**Chlamydomonas reinhardtii CHLRE_15g639150v5, Mitochondrial proton/calcium exchanger protein**

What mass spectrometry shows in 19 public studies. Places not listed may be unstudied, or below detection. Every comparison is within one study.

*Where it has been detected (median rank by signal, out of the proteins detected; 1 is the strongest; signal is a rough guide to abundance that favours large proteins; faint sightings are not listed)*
- cultured cells [rank 990 of 2600 (14 studies, middle half 720 to 1200)]

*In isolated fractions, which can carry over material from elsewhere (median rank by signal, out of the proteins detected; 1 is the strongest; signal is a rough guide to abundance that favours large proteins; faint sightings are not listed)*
- cultured cells, lipid droplets [rank 25 of 390 (1 study)]
- cultured cells, mitochondria [rank 77 of 600 (1 study)]
- cultured cells, thylakoid membranes [rank 330 of 1300 (1 study)]
- cultured cells, membranes [rank 420 of 1800 (1 study)]
- cultured cells, thylakoids [rank 560 of 2200 (1 study)]